**Bos taurus ATP6AP2 Renin receptor**

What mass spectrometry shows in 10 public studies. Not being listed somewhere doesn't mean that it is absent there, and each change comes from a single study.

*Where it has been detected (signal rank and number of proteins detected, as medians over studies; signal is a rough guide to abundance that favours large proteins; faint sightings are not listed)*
vitreous humor  #180 of 1200 (1 study)
embryo  #300 of 1700 (1 study)
milk  #240 of 400 (1 study)
sperm  #520 of 1600 (2 studies, 34 to 1000)
blastocyst  #1100 of 2200 (2 studies, 860 to 1300)
anterior pituitary  #2200 of 3800 (1 study)
myoblasts  #3000 of 4800 (1 study)
testis  #3100 of 4400 (1 study)

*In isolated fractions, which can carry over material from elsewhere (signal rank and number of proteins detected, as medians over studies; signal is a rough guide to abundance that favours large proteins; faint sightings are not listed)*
vitreous humor, extracellular vesicles  #51 of 970 (1 study)